## LOC100191140 hydroxymethylbilane synthase in Zea mays

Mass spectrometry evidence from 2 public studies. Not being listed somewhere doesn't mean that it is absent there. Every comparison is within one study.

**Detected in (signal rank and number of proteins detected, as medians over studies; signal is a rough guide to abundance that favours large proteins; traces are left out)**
• leaf [rank 370 of 1400 (2 studies, 230 to 510)]

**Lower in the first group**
• PEG osmotic stress vs control in tolerant line [leaves of popcorn maize seedlings of the osmotic-tolerant inbred line 1824-2]: quantified only in Tolerant control (n=3)
• PEG osmotic stress vs control in sensitive line [leaves of popcorn maize seedlings of the osmotic-sensitive inbred line 1877-3]: quantified only in Sensitive control (n=3)